Solanum lycopersicum P32045 Pathogenesis-related protein P2

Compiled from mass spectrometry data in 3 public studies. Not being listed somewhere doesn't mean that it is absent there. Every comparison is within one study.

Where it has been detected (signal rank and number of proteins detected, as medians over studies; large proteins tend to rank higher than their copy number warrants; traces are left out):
- xylem sap (Solanum lycopersicum with Fusarium oxysporum) — no. 140 of 290 (1 study)
- xylem sap — no. 160 of 300 (1 study)

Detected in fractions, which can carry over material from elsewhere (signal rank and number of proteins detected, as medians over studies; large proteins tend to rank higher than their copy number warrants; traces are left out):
- leaf, apoplast — no. 5 of 520 (1 study)

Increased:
- Fusarium oxysporum f.sp. lycopersici vs mock, in xylem sap of susceptible C32 tomato plants: 55x (n=4)
- 300 µM MnCl2 vs 4.6 µM MnCl2 (8 days), in xylem sap of hydroponically grown tomato plants: 130x (n=6)